## xth – Exodeoxyribonuclease III in Mycolicibacterium smegmatis [A0QSZ5]

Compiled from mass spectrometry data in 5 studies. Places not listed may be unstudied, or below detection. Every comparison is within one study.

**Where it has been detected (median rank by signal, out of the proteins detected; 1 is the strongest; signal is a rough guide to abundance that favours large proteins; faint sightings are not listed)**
  cultured cells [rank 1200 of 3600 (5 studies, 680 to 2200)]

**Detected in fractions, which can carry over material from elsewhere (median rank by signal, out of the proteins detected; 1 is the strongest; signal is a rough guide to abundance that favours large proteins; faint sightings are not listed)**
  cultured cells, ribosomes [rank 410 of 3100 (1 study)]

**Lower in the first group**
  Mycolicibacterium smegmatis MC2 155 cultures grown in 7H9 medium; heat shock 45 °C for 3 h vs 37 °C, wild type: 9.7× (n=3)
  cell lysates of Mycolicibacterium smegmatis mc2155 cultured in Sauton's medium without zinc supplementation; ΔaltRP deletion vs ΔaltRP complemented with the altRP operon, zinc-limited: 1.8× (n=5)
  ribosomes purified by sucrose cushion from Mycolicibacterium smegmatis mc2155 cultured in Sauton's medium without zinc supplementation; ΔaltRP deletion vs ΔaltRP complemented with the altRP operon, zinc-limited: 2.8× (n=5)